Caenorhabditis elegans orc-4 (ORC (Origin Recognition Complex) subunit)

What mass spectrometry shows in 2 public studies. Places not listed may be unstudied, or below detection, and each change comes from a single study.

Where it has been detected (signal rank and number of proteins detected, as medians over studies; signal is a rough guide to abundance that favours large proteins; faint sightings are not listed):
whole animal: #3100 of 6000 (1 study)
young adult: #3400 of 5400 (1 study)

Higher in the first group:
cisplatin (300 ug/ml, 6 h) vs untreated, in sek-1 mutants [1-day-old adult Caenorhabditis elegans sek-1 mutant worms]: 1.4x (n=4)